== PAL1 – Phenylalanine/tyrosine ammonia-lyase in Zea mays ==

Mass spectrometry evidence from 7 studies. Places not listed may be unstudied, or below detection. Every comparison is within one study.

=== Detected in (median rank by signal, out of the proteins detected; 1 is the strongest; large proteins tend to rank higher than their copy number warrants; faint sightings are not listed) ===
* root (Zea mays with Herbaspirillum seropedicae)  #52 of 1000 (1 study)
* root  #77 of 1000 (4 studies, 21 to 260)
* leaf  #130 of 1500 (1 study)
* callus  #640 of 1400 (1 study)

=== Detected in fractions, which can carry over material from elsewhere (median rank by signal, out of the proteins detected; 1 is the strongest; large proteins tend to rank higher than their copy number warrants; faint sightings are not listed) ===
* root, soluble fraction  #180 of 1100 (1 study)

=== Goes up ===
* callus induced in culture from mature zygotic embryos of maize Tuxpeño VS-535 vs mature zygotic embryos of maize Tuxpeño VS-535; callus induced from mature embryo (one month) vs mature embryo: quantified only in Callus from mature (n=3)
* roots of maize seedlings (var. Dekalb 7815) grown in CaCl2 solution; Herbaspirillum seropedicae HRC54 inoculation vs uninoculated: 1.7x (n=3)

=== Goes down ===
* leaves of popcorn maize seedlings of the osmotic-tolerant inbred line 1824-2; PEG osmotic stress vs control in tolerant line: 6x (n=3)
* leaves of popcorn maize seedlings of the osmotic-sensitive inbred line 1877-3; PEG osmotic stress vs control in sensitive line: 4.2x (n=3)